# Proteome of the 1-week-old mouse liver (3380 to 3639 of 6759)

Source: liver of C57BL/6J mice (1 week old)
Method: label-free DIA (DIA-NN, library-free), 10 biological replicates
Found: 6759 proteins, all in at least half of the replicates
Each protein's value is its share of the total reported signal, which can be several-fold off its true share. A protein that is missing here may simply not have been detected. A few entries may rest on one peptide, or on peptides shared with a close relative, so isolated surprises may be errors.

3380. Surfeit locus protein 1 (Surf1) — 20 ppm
3381. La-related protein 7 (Larp7) — 20 ppm
3382. Enolase-phosphatase E1 (Enoph1) — 20 ppm
3383. U6 snRNA-associated Sm-like protein LSm2 (Lsm2) — 20 ppm
3384. Sulfotransferase 1B1 (Sult1b1) — 20 ppm
3385. Protein OS-9 (Os9) — 20 ppm
3386. Acetylcholine receptor subunit epsilon (Chrne) — 20 ppm
3387. Exosome complex component RRP43 (Exosc8) — 20 ppm
3388. Serine/threonine-protein phosphatase 2A 56 kDa regulatory subunit gamma isoform (Ppp2r5c) — 20 ppm
3389. Rab3 GTPase-activating protein catalytic subunit (Rab3gap1) — 20 ppm
3390. H-2 class II histocompatibility antigen, E-B beta chain (H2-Eb1) — 20 ppm, detected in 9 of 10
3391. Catechol O-methyltransferase domain-containing protein 1 (Comtd1) — 20 ppm
3392. Poly(A)-specific ribonuclease PARN (Parn) — 20 ppm
3393. Alpha-endosulfine (Ensa) — 20 ppm, detected in 9 of 10
3394. Diacylglycerol O-acyltransferase 1 (Dgat1) — 20 ppm
3395. Tyrosine-protein kinase SYK (Syk) — 20 ppm
3396. UPF0696 protein C11orf68 homolog (Bles03) — 20 ppm
3397. Small ribosomal subunit protein uS12m (Mrps12) — 20 ppm, detected in 7 of 10
3398. 1-acylglycerol-3-phosphate O-acyltransferase ABHD5 (Abhd5) — 20 ppm
3399. Brefeldin A-inhibited guanine nucleotide-exchange protein 1 (Arfgef1) — 20 ppm
3400. Protein LSM12 (Lsm12) — 20 ppm
3401. DNA-directed RNA polymerase II subunit RPB1 (Polr2a) — 20 ppm
3402. Protein phosphatase 1 regulatory subunit 12C (Ppp1r12c) — 20 ppm
3403. Nidogen-1 (Nid1) — 20 ppm
3404. Adenosine 3'-phospho 5'-phosphosulfate transporter 1 (Slc35b2) — 20 ppm
3405. Lysosomal phospholipase A and acyltransferase (Pla2g15) — 20 ppm
3406. Protein cornichon homolog 4 (Cnih4) — 20 ppm, detected in 8 of 10
3407. Arf-GAP domain and FG repeat-containing protein 1 (Agfg1) — 20 ppm
3408. Protein O-GlcNAcase (Oga) — 20 ppm
3409. Superkiller complex protein 2 (Skic2) — 20 ppm
3410. Peptide-N(4)-(N-acetyl-beta-glucosaminyl)asparagine amidase (Ngly1) — 20 ppm
3411. Apolipoprotein C-II (Apoc2) — 20 ppm, detected in 8 of 10
3412. Calmin (Clmn) — 20 ppm
3413. Collagen, type VI, alpha 3 (Col6a3) — 20 ppm
3414. ATP-binding cassette sub-family A member 9 (Abca9) — 19 ppm
3415. Pre-mRNA-splicing factor SPF27 (Bcas2) — 19 ppm
3416. Alpha-1,6-mannosyl-glycoprotein 2-beta-N-acetylglucosaminyltransferase (Mgat2) — 19 ppm
3417. Methylmalonic aciduria type A homolog, mitochondrial (Mmaa) — 19 ppm
3418. Large ribosomal subunit protein mL66 (Mrps18a) — 19 ppm
3419. 5'-nucleotidase (Nt5e) — 19 ppm
3420. Phosphatidylinositol-glycan-specific phospholipase D (Gpld1) — 19 ppm
3421. Endophilin-B2 (Sh3glb2) — 19 ppm
3422. SWI/SNF-related matrix-associated actin-dependent regulator of chromatin subfamily A member 4 (Smarca4) — 19 ppm
3423. cDNA sequence BC034090 (BC034090) — 19 ppm, detected in 6 of 10
3424. Keratin, type I cytoskeletal 16 (Krt16) — 19 ppm, detected in 7 of 10
3425. Serine/threonine-protein kinase VRK1 (Vrk1) — 19 ppm
3426. Branched-chain-amino-acid aminotransferase, mitochondrial (Bcat2) — 19 ppm
3427. KN motif and ankyrin repeat domain-containing protein 2 (Kank2) — 19 ppm
3428. Villin-like protein (Vill) — 19 ppm
3429. Interferon regulatory factor 2-binding protein 2 (Irf2bp2) — 19 ppm
3430. Growth factor receptor-bound protein 7 (Grb7) — 19 ppm
3431. Ras-interacting protein 1 (Rasip1) — 19 ppm
3432. DDRGK domain-containing protein 1 (Ddrgk1) — 19 ppm
3433. U4/U6.U5 tri-snRNP-associated protein 1 (Sart1) — 19 ppm
3434. 5'-AMP-activated protein kinase subunit beta-1 (Prkab1) — 19 ppm
3435. DnaJ homolog subfamily C member 2 (Dnajc2) — 19 ppm
3436. Endoglin (Eng) — 19 ppm
3437. Dehydrogenase/reductase SDR family member 11 (Dhrs11) — 19 ppm
3438. Selenoprotein K (Selenok) — 19 ppm
3439. Beta-galactoside alpha-2,6-sialyltransferase 1 (St6gal1) — 19 ppm
3440. Neutral amino acid transporter A (Slc1a4) — 19 ppm
3441. Sphingosine-1-phosphate phosphatase 1 (Sgpp1) — 19 ppm
3442. Insulin-like growth factor-binding protein 4 (Igfbp4) — 19 ppm
3443. Zinc-alpha-2-glycoprotein (Azgp1) — 19 ppm
3444. Protein ELYS (Ahctf1) — 19 ppm
3445. Calpain-6 (Capn6) — 19 ppm
3446. Macrophage-stimulating protein receptor (Mst1r) — 19 ppm, detected in 6 of 10
3447. Pseudouridylate synthase 7 homolog (Pus7) — 19 ppm
3448. Dolichol-phosphate mannosyltransferase subunit 3 (Dpm3) — 19 ppm
3449. Frataxin, mitochondrial (Fxn) — 19 ppm
3450. DNA ligase 1 (Lig1) — 19 ppm
3451. Translation initiation factor eIF2B subunit beta (Eif2b2) — 19 ppm
3452. Mitochondrial ubiquitin ligase activator of NFKB 1 (Mul1) — 19 ppm
3453. Microtubule-associated protein 2 (Map2) — 19 ppm
3454. Polypeptide N-acetylgalactosaminyltransferase 1 (Galnt1) — 19 ppm
3455. Cyclin-dependent kinase 11B (Cdk11b) — 19 ppm
3456. Cysteine dioxygenase type 1 (Cdo1) — 19 ppm
3457. Cyclin-dependent kinase 12 (Cdk12) — 19 ppm
3458. Rab3 GTPase-activating protein non-catalytic subunit (Rab3gap2) — 19 ppm
3459. Ribonuclease 4 (Rnase4) — 19 ppm
3460. U8 snoRNA-decapping enzyme (Nudt16) — 19 ppm
3461. Serum amyloid P-component (Apcs) — 19 ppm
3462. Transmembrane protein 43 (Tmem43) — 19 ppm
3463. tRNA methyltransferase 10 homolog C (Trmt10c) — 19 ppm
3464. Interferon-induced transmembrane protein 2 (Ifitm2) — 19 ppm, detected in 9 of 10
3465. WD repeat-containing protein 5 (Wdr5) — 19 ppm
3466. Ran-binding protein 10 (Ranbp10) — 19 ppm
3467. Probable ATP-dependent RNA helicase DDX56 (Ddx56) — 19 ppm, detected in 7 of 10
3468. Autophagy protein 5 (Atg5) — 19 ppm
3469. Golgi reassembly-stacking protein 1 (Gorasp1) — 19 ppm
3470. RNA cytidine acetyltransferase (Nat10) — 19 ppm
3471. Exocyst complex component 2 (Exoc2) — 19 ppm
3472. Ubiquitin-conjugating enzyme E2 A (Ube2a) — 19 ppm, detected in 6 of 10
3473. Family with sequence similarity 98, member C (Fam98c) — 19 ppm
3474. Huntingtin-interacting protein K (Hypk) — 19 ppm
3475. GPI-anchor transamidase component PIGU (Pigu) — 19 ppm
3476. Protein mono-ADP-ribosyltransferase PARP12 (Parp12) — 19 ppm
3477. CBP80/20-dependent translation initiation factor (Ctif) — 19 ppm
3478. Protein archease (Zbtb8os) — 19 ppm
3479. Exocyst complex component 8 (Exoc8) — 19 ppm
3480. Glucose-induced degradation protein 8 homolog (Gid8) — 19 ppm
3481. Intermembrane lipid transfer protein VPS13C (Vps13c) — 19 ppm
3482. Collagen alpha-1(III) chain (Col3a1) — 19 ppm
3483. Hexokinase HKDC1 (Hkdc1) — 19 ppm
3484. Transportin-3 (Tnpo3) — 19 ppm
3485. SR-related and CTD-associated factor 8 (Scaf8) — 19 ppm, detected in 9 of 10
3486. Nuclear pore complex protein Nup153 (Nup153) — 19 ppm
3487. ATP-dependent DNA/RNA helicase DHX36 (Dhx36) — 19 ppm
3488. Presenilin-associated rhomboid-like protein, mitochondrial (Parl) — 19 ppm
3489. Reticulocalbin-2 (Rcn2) — 19 ppm
3490. DIS3-like exonuclease 2 (Dis3l2) — 19 ppm
3491. U4/U6 small nuclear ribonucleoprotein Prp4 (Prpf4) — 19 ppm
3492. Nischarin (Nisch) — 19 ppm
3493. Dimethylaniline monooxygenase [N-oxide-forming] 2 (Fmo2) — 19 ppm
3494. Ras-related protein Rab-4A (Rab4a) — 19 ppm
3495. Thioredoxin domain-containing protein 15 (Txndc15) — 19 ppm
3496. Neutrophil cytosol factor 2 (Ncf2) — 19 ppm
3497. Keratin, type II cytoskeletal 6A (Krt6a) — 19 ppm, detected in 6 of 10
3498. Di-N-acetylchitobiase (Ctbs) — 19 ppm
3499. Long-chain fatty acid transport protein 4 (Slc27a4) — 18 ppm
3500. Histidine--tRNA ligase, mitochondrial (Hars2) — 18 ppm
3501. Trafficking protein particle complex subunit 11 (Trappc11) — 18 ppm
3502. Nucleoporin Nup37 (Nup37) — 18 ppm
3503. Secretory carrier-associated membrane protein 4 (Scamp4) — 18 ppm
3504. BAG family molecular chaperone regulator 3 (Bag3) — 18 ppm
3505. Zinc finger FYVE domain-containing protein 21 (Zfyve21) — 18 ppm
3506. H(+)/Cl(-) exchange transporter 4 (Clcn4) — 18 ppm
3507. Lymphocyte-specific protein 1 (Lsp1) — 18 ppm
3508. Integrin alpha-L (Itgal) — 18 ppm
3509. Adenylosuccinate synthetase isozyme 1 (Adss1) — 18 ppm
3510. Methionine-R-sulfoxide reductase B2, mitochondrial (Msrb2) — 18 ppm
3511. Calcium-activated chloride channel regulator 3A-1 (Clca3a1) — 18 ppm
3512. Leukocyte elastase inhibitor A (Serpinb1a) — 18 ppm
3513. Replication factor C subunit 5 (Rfc5) — 18 ppm
3514. Ribosomal L1 domain-containing protein 1 (Rsl1d1) — 18 ppm
3515. Synaptosomal-associated protein 47 (Snap47) — 18 ppm
3516. Ankyrin repeat domain-containing protein 17 (Ankrd17) — 18 ppm
3517. F-box only protein 40 (Fbxo40) — 18 ppm, detected in 7 of 10
3518. CD82 antigen (Cd82) — 18 ppm
3519. Bis(5'-adenosyl)-triphosphatase (Fhit) — 18 ppm
3520. Small EDRK-rich factor 2 (Serf2) — 18 ppm
3521. Ubiquitin conjugation factor E4 B (Ube4b) — 18 ppm
3522. ERO1-like protein beta (Ero1b) — 18 ppm
3523. UDP-N-acetylhexosamine pyrophosphorylase (Uap1) — 18 ppm
3524. Ferroportin (Slc40a1) — 18 ppm
3525. Serine/threonine-protein kinase N2 (Pkn2) — 18 ppm
3526. Lipolysis-stimulated lipoprotein receptor (Lsr) — 18 ppm
3527. Vacuolar protein sorting-associated protein 4A (Vps4a) — 18 ppm
3528. Zinc finger Ran-binding domain-containing protein 2 (Zranb2) — 18 ppm
3529. Large ribosomal subunit protein bL34m (Mrpl34) — 18 ppm
3530. Phosphatidylglycerophosphatase and protein-tyrosine phosphatase 1 (Ptpmt1) — 18 ppm
3531. Peptidyl-prolyl cis-trans isomerase E (Ppie) — 18 ppm, detected in 8 of 10
3532. Protein YIPF4 (Yipf4) — 18 ppm
3533. Transformer-2 protein homolog alpha (Tra2a) — 18 ppm
3534. Fatty acid desaturase 6 (Fads6) — 18 ppm, detected in 8 of 10
3535. DNA mismatch repair protein Msh2 (Msh2) — 18 ppm
3536. Protein FAM114A2 (Fam114a2) — 18 ppm
3537. Conserved oligomeric Golgi complex subunit 7 (Cog7) — 18 ppm
3538. Insulin-like growth factor 2 mRNA-binding protein 1 (Igf2bp1) — 18 ppm
3539. Protein-glucosylgalactosylhydroxylysine glucosidase (Pgghg) — 18 ppm
3540. Septin-8 (Septin8) — 18 ppm
3541. Protein FAM107B (Fam107b) — 18 ppm
3542. MAPK regulated corepressor interacting protein 2 (Mcrip2) — 18 ppm, detected in 9 of 10
3543. Threonine--tRNA ligase 2, cytoplasmic (Tars3) — 18 ppm
3544. Interferon-gamma-inducible GTPase Ifgga2 protein (Gm4951) — 18 ppm
3545. DnaJ homolog subfamily C member 25 (Dnajc25) — 18 ppm
3546. Deubiquitinating protein VCPIP1 (Vcpip1) — 18 ppm
3547. 5'-nucleotidase domain-containing 2 (Nt5dc2) — 18 ppm
3548. Splicing factor 3B subunit 5 (Sf3b5) — 18 ppm
3549. Trafficking protein particle complex subunit 1 (Trappc1) — 18 ppm
3550. Neutrophil cytosol factor 1 (Ncf1) — 18 ppm
3551. Mitogen-activated protein kinase kinase kinase kinase 4 (Map4k4) — 18 ppm
3552. Protein FRG1 (Frg1) — 18 ppm
3553. WASH complex subunit 1 (Washc1) — 18 ppm
3554. Optineurin (Optn) — 18 ppm
3555. Immunoglobulin kappa variable 17-127 (Igkv17-121) — 18 ppm, detected in 5 of 10
3556. Protein Hook homolog 2 (Hook2) — 18 ppm
3557. DNA-directed RNA polymerase III subunit RPC4 (Polr3d) — 18 ppm
3558. Retinoic acid receptor RXR-alpha (Rxra) — 18 ppm
3559. Geranylgeranyl transferase type-1 subunit beta (Pggt1b) — 18 ppm
3560. Band 4.1-like protein 3 (Epb41l3) — 18 ppm
3561. Nephronectin (Npnt) — 18 ppm
3562. Thialysine N-epsilon-acetyltransferase (Sat2) — 18 ppm
3563. Endoplasmic reticulum lectin 1 (Erlec1) — 18 ppm
3564. Large ribosomal subunit protein bL32m (Mrpl32) — 18 ppm
3565. Protein Dr1 (Dr1) — 18 ppm
3566. Myotilin (Myot) — 18 ppm, detected in 7 of 10
3567. Ephexin-1 (Ngef) — 18 ppm
3568. Cleavage stimulation factor subunit 2 tau variant (Cstf2t) — 18 ppm, detected in 9 of 10
3569. SANT and BTB domain regulator of class switch recombination (Sanbr) — 18 ppm, detected in 7 of 10
3570. Nuclear pore glycoprotein p62 (Nup62) — 18 ppm
3571. Tudor-interacting repair regulator protein (Nudt16l1) — 18 ppm
3572. Myosin-14 (Myh14) — 18 ppm
3573. Transportin-2 (Tnpo2) — 18 ppm
3574. Small subunit processome component 20 homolog (Utp20) — 18 ppm
3575. Sialate O-acetylesterase (Siae) — 18 ppm
3576. Beta-adrenergic receptor kinase 1 (Grk2) — 18 ppm
3577. Cystatin-C (Cst3) — 18 ppm
3578. Nuclear pore complex protein Nup160 (Nup160) — 18 ppm
3579. Tubulin-specific chaperone C (Tbcc) — 18 ppm
3580. Receptor-interacting serine/threonine-protein kinase 1 (Ripk1) — 18 ppm
3581. Histone-arginine methyltransferase CARM1 (Carm1) — 18 ppm
3582. Ferroptosis suppressor protein 1 (Aifm2) — 18 ppm
3583. Biotinidase (Btd) — 18 ppm
3584. Apolipoprotein M (Apom) — 18 ppm
3585. Guanine nucleotide-binding protein G(I)/G(S)/G(O) subunit gamma-2 (Gng2) — 18 ppm
3586. mRNA export factor (Rae1) — 18 ppm
3587. Polycomb group protein ASXL1 (Asxl1) — 18 ppm
3588. Insulin-like growth factor-binding protein 7 (Igfbp7) — 18 ppm
3589. Exosome complex component MTR3 (Exosc6) — 18 ppm
3590. Nuclear factor 1 X-type (Nfix) — 18 ppm
3591. Golgi-resident adenosine 3',5'-bisphosphate 3'-phosphatase (Bpnt2) — 18 ppm
3592. ELKS/Rab6-interacting/CAST family member 1 (Erc1) — 18 ppm
3593. E3 ubiquitin-protein ligase RNF14 (Rnf14) — 18 ppm
3594. Prolyl 4-hydroxylase subunit alpha-1 (P4ha1) — 18 ppm
3595. Zinc finger protein ZPR1 (Zpr1) — 17 ppm
3596. B-cell CLL/lymphoma 7 protein family member C (Bcl7c) — 17 ppm, detected in 8 of 10
3597. Extended synaptotagmin-2 (Esyt2) — 17 ppm
3598. Alpha-ketoglutarate-dependent dioxygenase FTO (Fto) — 17 ppm
3599. Z-DNA-binding protein 1 (Zbp1) — 17 ppm
3600. AN1-type zinc finger protein 6 (Zfand6) — 17 ppm
3601. Resistin-like gamma (Retnlg) — 17 ppm
3602. Vesicle-associated membrane protein 5 (Vamp5) — 17 ppm
3603. Equilibrative nucleoside transporter 1 (Slc29a1) — 17 ppm, detected in 8 of 10
3604. Exportin-T (Xpot) — 17 ppm
3605. Basal cell adhesion molecule (Bcam) — 17 ppm
3606. Lambda-crystallin homolog (Cryl1) — 17 ppm, detected in 9 of 10
3607. Coiled-coil domain-containing protein 22 (Ccdc22) — 17 ppm
3608. Protein BRICK1 (Brk1) — 17 ppm
3609. NAD-dependent protein deacetylase sirtuin-3 (Sirt3) — 17 ppm
3610. Oligoribonuclease, mitochondrial (Rexo2) — 17 ppm, detected in 9 of 10
3611. Nucleoplasmin-3 (Npm3) — 17 ppm
3612. DENN domain-containing protein 10 (Dennd10) — 17 ppm
3613. Immunoglobulin kappa constant (Igkc) — 17 ppm
3614. Ras-related protein Rab-3B (Rab3b) — 17 ppm, detected in 9 of 10
3615. Beta-1,4 N-acetylgalactosaminyltransferase 1 (B4galnt1) — 17 ppm
3616. Mitochondrial import inner membrane translocase subunit Tim22 (Timm22) — 17 ppm
3617. Integrator complex subunit 3 (Ints3) — 17 ppm
3618. GTP-binding protein 1 (Gtpbp1) — 17 ppm
3619. Serine/threonine-protein phosphatase 4 regulatory subunit 1 (Ppp4r1) — 17 ppm
3620. Trafficking protein particle complex subunit 12 (Trappc12) — 17 ppm
3621. Cohesin subunit SA-2 (Stag2) — 17 ppm
3622. Protein mono-ADP-ribosyltransferase PARP14 (Parp14) — 17 ppm
3623. Elongation factor-like GTPase 1 (Efl1) — 17 ppm
3624. Influenza virus NS1A-binding protein homolog (Ivns1abp) — 17 ppm
3625. Sorting nexin-18 (Snx18) — 17 ppm
3626. Ras-related protein Rab-37 (Rab37) — 17 ppm, detected in 7 of 10
3627. Platelet endothelial cell adhesion molecule (Pecam1) — 17 ppm
3628. Immunity-related GTPase family M protein 2 (Irgm2) — 17 ppm
3629. Ectonucleoside triphosphate diphosphohydrolase 1 (Entpd1) — 17 ppm
3630. Mitochondrial fission regulator 1-like (Mtfr1l) — 17 ppm
3631. ATP-binding cassette sub-family G member 8 (Abcg8) — 17 ppm
3632. Angio-associated migratory protein (Aamp) — 17 ppm
3633. ATP-binding cassette sub-family A member 6 (Abca6) — 17 ppm
3634. Transmembrane emp24 domain-containing protein 1 (Tmed1) — 17 ppm
3635. Syntaxin-8 (Stx8) — 17 ppm
3636. Squalene monooxygenase (Sqle) — 17 ppm
3637. RAF proto-oncogene serine/threonine-protein kinase (Raf1) — 17 ppm
3638. Ubiquitin-associated domain-containing protein 2 (Ubac2) — 17 ppm
3639. Zinc transporter SLC39A7 (Slc39a7) — 17 ppm